== Drosophila melanogaster TM9SF4 (Transmembrane 9 superfamily member) ==

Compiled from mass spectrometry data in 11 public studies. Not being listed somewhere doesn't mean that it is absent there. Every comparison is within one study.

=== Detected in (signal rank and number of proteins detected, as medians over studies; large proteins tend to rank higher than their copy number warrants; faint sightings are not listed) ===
male accessory gland: rank 290 of 1500 (1 study)
prepupa: rank 1200 of 6900 (1 study)
testis: rank 1300 of 5700 (1 study)
larva: rank 1300 of 5100 (2 studies, 1000 to 1700)
S2R+ cells: rank 1200 of 4200 (1 study)
head: rank 1600 of 5300 (3 studies, 1400 to 2100)
midgut: rank 1300 of 2400 (1 study)

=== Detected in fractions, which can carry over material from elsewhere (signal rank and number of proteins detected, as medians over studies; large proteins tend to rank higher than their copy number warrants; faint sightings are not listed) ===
S2 cells, lipid droplets: rank 510 of 4100 (1 study)
Kc167 cells, nucleus: rank 640 of 3600 (1 study)